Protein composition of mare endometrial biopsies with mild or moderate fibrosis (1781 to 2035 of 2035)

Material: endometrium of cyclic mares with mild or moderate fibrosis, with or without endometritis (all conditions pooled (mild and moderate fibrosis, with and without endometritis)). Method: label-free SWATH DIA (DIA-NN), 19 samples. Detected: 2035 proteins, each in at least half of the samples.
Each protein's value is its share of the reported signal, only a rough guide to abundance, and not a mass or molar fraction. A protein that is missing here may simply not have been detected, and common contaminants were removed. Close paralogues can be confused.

  Prostaglandin F2 receptor negative regulator (PTGFRN): 30 ppm
  Spliceosome RNA helicase DDX39B (DDX39A): 30 ppm
  Adenylosuccinate synthetase isozyme 2 (ADSS2): 30 ppm
  Atlastin GTPase 3 (ATL3): 30 ppm
  Golgi phosphoprotein 3 (GOLPH3): 30 ppm
  PDZ and LIM domain protein 3 (PDLIM3): 29 ppm, seen in 17 of 19
  Phosphatidylinositol-binding clathrin assembly protein (PICALM): 29 ppm
  Centrin 2 (CETN2): 29 ppm
  LSM14A mRNA processing body assembly factor (LSM14A): 29 ppm
  Nicotinamide phosphoribosyltransferase (NAMPT): 29 ppm
  Microtubule associated protein 1S (MAP1S): 29 ppm
  Protein argonaute-1 (AGO1): 29 ppm
  CCDC183: 29 ppm
  High mobility group nucleosome binding domain 5 (A0A3Q2I1J3): 29 ppm
  Eukaryotic translation initiation factor 6 (EIF6): 29 ppm
  DNA mismatch repair protein (MSH2): 29 ppm
  Mitochondrial-processing peptidase subunit beta (PMPCB): 29 ppm
  Dolichyl-diphosphooligosaccharide--protein glycosyltransferase subunit DAD1 (DAD1): 29 ppm
  Prune exopolyphosphatase 1 (PRUNE1): 29 ppm
  Nucleolar protein 1 (NOP2): 29 ppm
  Low-density lipoprotein receptor-related protein 2 (LRP2): 29 ppm, seen in 17 of 19
  Plectin (PLEC): 29 ppm
  Cullin-3 (CUL3): 29 ppm
  protein-ribulosamine 3-kinase (FN3KRP): 29 ppm
  Luc7-like protein (LUC7L): 29 ppm
  SWI/SNF related, matrix associated, actin dependent regulator of chromatin, subfamily a, member 5 (SMARCA5): 29 ppm
  CGG triplet repeat binding protein 1 (CGGBP1): 29 ppm
  Axin interactor, dorsalization-associated protein (AIDA): 29 ppm
  Casein kinase I isoform alpha (CSNK1A1): 29 ppm
  Calcium-transporting ATPase (ATP2B4): 28 ppm, seen in 18 of 19
  Treacle ribosome biosis factor 1 (TCOF1): 28 ppm
  Double-strand break repair protein (MRE11): 28 ppm
  Leucine carboxyl methyltransferase 1 (LCMT1): 28 ppm
  RRAGC: 28 ppm
  hydroxymethylbilane synthase (HMBS): 28 ppm
  PTGES2: 28 ppm
  MAPK regulated corepressor interacting protein 1 (MCRIP1): 28 ppm
  Protein ABHD14A (ABHD14A): 28 ppm
  non-specific serine/threonine protein kinase (SLK): 28 ppm
  Nuclear pore complex protein Nup93 (NUP93): 28 ppm
  SRCR domain-containing protein (A0A3Q2GUW8): 28 ppm, seen in 16 of 19
  Glutathione peroxidase (GPX4): 28 ppm
  CCA tRNA nucleotidyltransferase 1, mitochondrial (TRNT1): 28 ppm
  Ubiquitin domain-containing protein UBFD1 (UBFD1): 28 ppm
  isopentenyl-diphosphate Delta-isomerase (IDI1): 28 ppm
  SEC24 homolog A, COPII coat complex component (SEC24A): 28 ppm
  Ubiquitin carboxyl-terminal hydrolase (MINDY1): 28 ppm
  Pre-mRNA-processing factor 40 homolog A (PRPF40A): 27 ppm, seen in 18 of 19
  Isoleucine--tRNA ligase, mitochondrial (IARS2): 27 ppm
  Serum amyloid A protein (SAA1): 27 ppm, seen in 10 of 19
  Propionyl-CoA carboxylase alpha chain, mitochondrial (PCCA): 27 ppm, seen in 18 of 19
  Galectin (LOC100071942): 27 ppm
  Survival of motor neuron-related-splicing factor 30 (SMNDC1): 27 ppm
  DNA replication licensing factor MCM2 (MCM2): 27 ppm, seen in 12 of 19
  Signal recognition particle 14 kDa protein (SRP14): 27 ppm
  DNA ligase (LIG3): 27 ppm
  Alanyl-tRNA editing protein Aarsd1 (AARSD1): 27 ppm
  Agrin (AGRN): 27 ppm
  Cytochrome b-c1 complex subunit 2, mitochondrial (UQCRC2): 27 ppm
  Mono-ADP ribosylhydrolase 1 (MACROD1): 27 ppm
  peptidylprolyl isomerase (PPIG): 27 ppm
  Chromodomain-helicase-DNA-binding protein 4 (CHD4): 27 ppm, seen in 18 of 19
  Tyrosine-protein kinase (CSK): 27 ppm
  V-type proton ATPase subunit G (ATP6V1G1): 27 ppm
  Prefoldin subunit 4 (PFDN4): 27 ppm
  Methylated-DNA--protein-cysteine methyltransferase (MGMT): 27 ppm
  NIPSNAP3B: 27 ppm
  Phosphopantothenoylcysteine synthetase (PPCS): 27 ppm
  Propionyl-CoA carboxylase beta chain, mitochondrial (PCCB): 27 ppm
  5-oxoprolinase, ATP-hydrolysing (OPLAH): 27 ppm
  Electrogenic aspartate/glutamate antiporter SLC25A13, mitochondrial (SLC25A13): 27 ppm, seen in 18 of 19
  GBP1: 27 ppm
  Protein scribble homolog (SCRIB): 27 ppm
  Peptidyl-prolyl cis-trans isomerase (PPIL1): 27 ppm
  protein-glutamine gamma-glutamyltransferase (F13A1): 27 ppm
  Prealbumin-like fold domain-containing protein (LOC100053583): 27 ppm
  Oxygen-dependent coproporphyrinogen-III oxidase, mitochondrial (CPOX): 26 ppm
  NADH dehydrogenase [ubiquinone] flavoprotein 1, mitochondrial (NDUFV1): 26 ppm
  Complement C1s subcomponent (C1S): 26 ppm
  Transmembrane glycoprotein NMB (GPNMB): 26 ppm, seen in 16 of 19
  Ferrochelatase (FECH): 26 ppm
  COP9 signalosome complex subunit 3 (COPS3): 26 ppm
  Vitrin (VIT): 26 ppm
  SWI/SNF related, matrix associated, actin dependent regulator of chromatin subfamily c member 2 (SMARCC2): 26 ppm
  High mobility group protein HMG-I/HMG-Y (HMGA1): 26 ppm
  La-related protein 7 (LARP7): 26 ppm
  RB binding protein 7, chromatin remodeling factor (RBBP7): 26 ppm
  Endosome-lysosome associated apoptosis and autophagy regulator 1 (ELAPOR1): 26 ppm
  Uncharacterized protein (A0A5F5PYT4): 26 ppm, seen in 18 of 19
  Cytochrome b-c1 complex subunit Rieske, mitochondrial (UQCRFS1): 25 ppm
  Macrophage-capping protein (CAPG): 25 ppm
  Acyl-CoA thioesterase 9 (ACOT9): 25 ppm
  Uncharacterized protein (LOC111772174): 25 ppm
  StAR related lipid transfer domain containing 5 (STARD5): 25 ppm
  Galactocerebrosidase (GALC): 25 ppm
  Pleckstrin homology domain containing A5 (PLEKHA5): 25 ppm
  Leucine zipper transcription factor-like protein 1 (LZTFL1): 25 ppm
  Epidermal growth factor receptor substrate 15 (EPS15): 25 ppm
  Maltase-glucoamylase (MGAM): 25 ppm
  DNA replication licensing factor MCM4 (MCM4): 25 ppm, seen in 14 of 19
  Centrosomal protein of 104 kDa (CEP104): 25 ppm
  Glutathione reductase, mitochondrial (GSR): 25 ppm
  Uncharacterized protein (LOC100630020): 25 ppm, seen in 16 of 19
  Cytosolic purine 5'-nucleotidase (NT5C2): 25 ppm
  Septin 8 (SEPTIN8): 25 ppm
  Phosducin-like protein 3 (PDCL3): 25 ppm
  Amine oxidase (G6PC1): 25 ppm
  Nuclear RNA export factor 1 (NXF1): 24 ppm
  Hydroxymethylglutaryl-CoA synthase (HMGCS1): 24 ppm
  TRAF2: 24 ppm
  Insulin-degrading enzyme (IDE): 24 ppm
  Chromatin target of PRMT1 (CHTOP): 24 ppm
  Nectin cell adhesion molecule 2 (NECTIN2): 24 ppm
  Protein phosphatase 1 regulatory subunit (PPP1R12A): 24 ppm
  E3 ubiquitin-protein ligase CHIP (STUB1): 24 ppm
  Serpin family A member 10 (SERPINA10): 24 ppm
  Ig-like domain-containing protein (LOC100052364): 24 ppm
  Serine/threonine-protein kinase PRP4 homolog (PRP4K): 24 ppm
  Calcium-transporting ATPase (ATP2A2): 24 ppm
  Insulin-like growth factor 2 mRNA-binding protein 2 (IGF2BP2): 24 ppm
  [Pyruvate dehydrogenase [acetyl-transferring]]-phosphatase 1, mitochondrial (PDP1): 24 ppm
  ATP-dependent RNA helicase (DDX18): 24 ppm
  NADH dehydrogenase [ubiquinone] 1 alpha subcomplex subunit 6 (NDUFA6): 24 ppm
  Sulfotransferase (LOC102148009): 24 ppm, seen in 18 of 19
  procollagen-lysine 5-dioxygenase (PLOD3): 24 ppm, seen in 17 of 19
  DnaJ homolog subfamily C member 3 (DNAJC3): 24 ppm, seen in 18 of 19
  YTH domain-containing family protein (YTHDF2): 23 ppm
  LRR binding FLII interacting protein 1 (LRRFIP1): 23 ppm
  Ketimine reductase mu-crystallin (CRYM): 23 ppm, seen in 18 of 19
  Dynamin-1 (DNM1): 23 ppm
  Stromal interaction molecule 1 (STIM1): 23 ppm
  Enhancer of rudimentary homolog (ERH): 23 ppm
  2'-5'-oligoadenylate synthetase 1 (OAS1): 23 ppm, seen in 17 of 19
  NADH dehydrogenase [ubiquinone] 1 alpha subcomplex subunit 9, mitochondrial (NDUFA9): 23 ppm
  NHL repeat-containing protein 2 (NHLRC2): 23 ppm
  Multiple coagulation factor deficiency 2, ER cargo receptor complex subunit (MCFD2): 23 ppm, seen in 18 of 19
  Mediator of DNA damage checkpoint protein 1 (MDC1): 23 ppm
  Sortilin (SORT1): 23 ppm
  Scinderin (SCIN): 23 ppm
  Transmembrane protein 205 (TMEM205): 23 ppm
  Kynurenine 3-monooxygenase (KMO): 23 ppm, seen in 16 of 19
  Protein 4.1 (EPB41): 23 ppm
  Mitochondrial adenyl nucleotide antiporter SLC25A24 (SLC25A24): 23 ppm
  Kinesin-like protein (KIF2A): 23 ppm, seen in 17 of 19
  Non-histone chromosomal protein HMG-17 (A0A9L0SFV2): 23 ppm
  UDP-glucose 6-dehydrogenase (UGDH): 23 ppm
  Talin 2 (TLN2): 23 ppm
  Cleavage and polyadenylation specificity factor subunit 1 (CPSF1): 23 ppm, seen in 18 of 19
  Endophilin-B1 (SH3GLB1): 22 ppm
  Signal recognition particle receptor subunit beta (SRPRB): 22 ppm
  small monomeric GTPase (KRAS): 22 ppm
  VPS10 domain-containing receptor SorCS2 (SORCS2): 22 ppm, seen in 17 of 19
  Integrin alpha-1 (ITGA1): 22 ppm, seen in 16 of 19
  Glypican-1 (GPC1): 22 ppm, seen in 18 of 19
  5'-AMP-activated protein kinase subunit gamma-1 (PRKAG1): 22 ppm
  Adaptor protein, phosphotyrosine interacting with PH domain and leucine zipper 1 (APPL1): 22 ppm
  Superkiller complex protein 8 (SKIC8): 22 ppm
  N-acetylated alpha-linked acidic dipeptidase like 2 (NAALADL2): 22 ppm
  Glycerol-3-phosphate dehydrogenase (GPD2): 22 ppm
  Dipeptidyl peptidase 2 (DPP7): 22 ppm
  Rho-associated protein kinase 2 (ROCK2): 22 ppm
  Polymerase delta-interacting protein 3 (POLDIP3): 22 ppm
  SEC61 translocon subunit beta (SEC61B): 22 ppm
  Myosin-1 (MYH1): 21 ppm, seen in 17 of 19
  Hematopoietic lineage cell-specific protein (HCLS1): 21 ppm
  Ubiquitin-like modifier-activating enzyme 5 (UBA5): 21 ppm
  Small nuclear ribonucleoprotein F (SNRPF): 21 ppm
  Ubiquinone biosynthesis protein (COQ9): 21 ppm
  Vacuolar protein sorting 13 homolog C (VPS13C): 21 ppm
  Tyrosine-protein phosphatase non-receptor type 9 (PTPN9): 21 ppm
  Nidogen 2 (NID2): 20 ppm
  Coiled-coil and C2 domain-containing protein 1A (CC2D1A): 20 ppm
  Serpin domain-containing protein (LOC100051301): 20 ppm, seen in 14 of 19
  Deoxycytidine kinase (DCK): 20 ppm
  Integrin alpha-2 (ITGA2): 20 ppm
  AFG3 like matrix AAA peptidase subunit 2 (AFG3L2): 20 ppm
  EKC/KEOPS complex subunit TPRKB (TPRKB): 20 ppm
  Secreted phosphoprotein 1 (SPP1): 20 ppm, seen in 16 of 19
  Splicing factor 45 (RBM17): 20 ppm
  Endosialin (CD248): 20 ppm
  Transcription elongation factor SPT5 (SUPT5H): 20 ppm
  SWI/SNF related, matrix associated, actin dependent regulator of chromatin, subfamily d, member 2 (SMARCD2): 19 ppm, seen in 18 of 19
  Progesterone receptor (PGR): 19 ppm, seen in 18 of 19
  PYM homolog 1, exon junction complex associated factor (PYM1): 19 ppm
  BCL2 like 13 (BCL2L13): 19 ppm
  Aminopeptidase (LOC111767504): 19 ppm, seen in 18 of 19
  Nucleoside-triphosphatase, cancer-related (NTPCR): 19 ppm
  Na(+)/H(+) exchange regulatory cofactor NHE-RF (NHERF2): 19 ppm
  Cleavage stimulation factor subunit 3 (CSTF3): 19 ppm
  Fibulin-2 (FBLN2): 19 ppm, seen in 15 of 19
  Junction plakoglobin (JUP): 19 ppm
  Cullin 4A (CUL4A): 18 ppm
  Carboxypeptidase N subunit 2 (CPN2): 18 ppm, seen in 18 of 19
  Early endosome antigen 1 (EEA1): 18 ppm
  Tether containing UBX domain for GLUT4 (ASPSCR1): 18 ppm
  Filamin C (FLNC): 18 ppm
  Caspase-3 (CASP3): 18 ppm
  Protein S100-A9 (LOC100061663): 18 ppm, seen in 16 of 19
  GCN1 activator of EIF2AK4 (GCN1): 18 ppm
  Interferon induced protein 35 (IFI35): 18 ppm
  Testin (TES): 18 ppm
  Cathepsin W (CTSW): 18 ppm, seen in 16 of 19
  Arylsulfatase B (ARSB): 18 ppm, seen in 18 of 19
  CD5 molecule like (CD5L): 17 ppm
  COP9 signalosome complex subunit 5 (COPS5): 17 ppm
  NAD-dependent protein deacylase sirtuin-5, mitochondrial (SIRT5): 17 ppm
  Phosphatidylinositol 5-phosphate 4-kinase type-2 gamma (PIP4K2C): 17 ppm
  Ubiquitin carboxyl-terminal hydrolase (USP10): 17 ppm
  Proteasome adapter and scaffold protein ECM29 (ECPAS): 17 ppm, seen in 17 of 19
  COLGALT1: 17 ppm
  Stanniocalcin-1 (STC1): 17 ppm, seen in 14 of 19
  Granzyme A (GZMA): 17 ppm, seen in 15 of 19
  Alkylglycerone-phosphate synthase (AGPS): 17 ppm, seen in 17 of 19
  Multiple inositol polyphosphate phosphatase 1 (MINPP1): 17 ppm
  Electron transfer flavoprotein-ubiquinone oxidoreductase (ETFDH): 16 ppm
  Type 2 lactosamine alpha-2,3-sialyltransferase (ST3GAL6): 16 ppm
  Signal transducer and activator of transcription (STAT3): 16 ppm
  Coiled-coil domain containing 124 (CCDC124): 16 ppm, seen in 18 of 19
  Platelet endothelial cell adhesion molecule (PECAM1): 16 ppm
  Protein Hook homolog 3 (HOOK3): 16 ppm, seen in 18 of 19
  Cysteine and histidine-rich domain-containing protein 1 (CHORDC1): 16 ppm
  Vacuolar protein sorting-associated protein 45 (VPS45): 16 ppm
  Milk fat globule EGF and factor V/VIII domain containing (MFGE8): 16 ppm, seen in 13 of 19
  Spermatosis associated serine rich 2 (SPATS2): 16 ppm
  Mucin 6, oligomeric mucus/gel-forming (MUC6): 15 ppm, seen in 17 of 19
  C-type lectin domain-containing protein (LOC100147109): 15 ppm, seen in 13 of 19
  PDS5 cohesin associated factor A (PDS5A): 15 ppm
  Protein unc-45 homolog A (UNC45A): 15 ppm
  H1.2 linker histone, cluster member (H1-2): 15 ppm, seen in 10 of 19
  Phospholipase B-like (PLBD1): 14 ppm, seen in 13 of 19
  Laminin subunit beta 2 (LAMB2): 14 ppm
  Lysine-specific histone demethylase (KDM1A): 14 ppm, seen in 18 of 19
  Monocarboxylate transporter 1 (SLC16A1): 14 ppm, seen in 18 of 19
  Protein phosphatase, Mg2+/Mn2+ dependent 1F (PPM1F): 14 ppm, seen in 16 of 19
  Smoothelin (SMTN): 14 ppm, seen in 13 of 19
  Epsin 1 (EPN1): 13 ppm
  Exosome RNA helicase MTR4 (MTREX): 13 ppm
  Peptidyl-prolyl cis-trans isomerase (PPIC): 12 ppm, seen in 17 of 19
  Signal peptidase complex catalytic subunit SEC11 (SEC11A): 12 ppm
  Golgi-associated plant pathogenesis-related protein 1 (GLIPR2): 12 ppm
  Prothymosin alpha (LOC100051754): 12 ppm, seen in 17 of 19
  Tetratricopeptide repeat protein 1 (TTC1): 11 ppm
  Inhibin beta A chain (INHBA): 10 ppm, seen in 11 of 19
  Zinc finger CCCH domain-containing protein 15 (ZC3H15): 10 ppm
  Cell surface A33 antigen (GPA33): 10 ppm, seen in 13 of 19
  Brain abundant membrane attached signal protein 1 (BASP1): 10 ppm
  C1QC: 10 ppm, seen in 18 of 19
  Guanylate cyclase soluble subunit beta-1 (GUCY1B1): 10 ppm
  PLA1A: 9.8 ppm, seen in 10 of 19
  Platelet-derived growth factor receptor beta (PDGFRB): 9.8 ppm, seen in 18 of 19
  Multimerin-2 (MMRN2): 9.4 ppm
  Uncharacterized protein (LOC100064703): 7.9 ppm, seen in 11 of 19
  Coagulation factor XII (F12): 7 ppm, seen in 16 of 19
  Sarcoglycan delta (SGCD): 5.1 ppm, seen in 10 of 19
  High mobility group nucleosome binding domain 1 (A0A9L0S4V0): 3.4 ppm, seen in 12 of 19